# HIST1H4A, Histone H4 in Homo sapiens

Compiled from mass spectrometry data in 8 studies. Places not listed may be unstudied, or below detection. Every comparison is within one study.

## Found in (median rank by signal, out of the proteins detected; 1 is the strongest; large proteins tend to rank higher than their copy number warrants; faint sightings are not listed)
- brain microvascular endothelial cells: rank 6 of 4400 (2 studies, 2 to 9)
- ReN-derived astrocytes: rank 5 of 2300 (1 study)
- blood serum: rank 270 of 450 (1 study)
- LM2 cells: rank 2800 of 7400 (1 study)

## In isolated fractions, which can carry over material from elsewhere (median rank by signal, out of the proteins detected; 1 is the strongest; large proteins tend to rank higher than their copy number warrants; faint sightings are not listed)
- A3.01 cells, extracellular vesicles: rank 2 of 770 (1 study)
- MEG-01 cells, secretome: rank 36 of 2300 (1 study)
- glioblastoma cells, culture medium: rank 170 of 2300 (1 study)
- brain microvascular endothelial cells, extracellular vesicles: rank 300 of 2900 (1 study)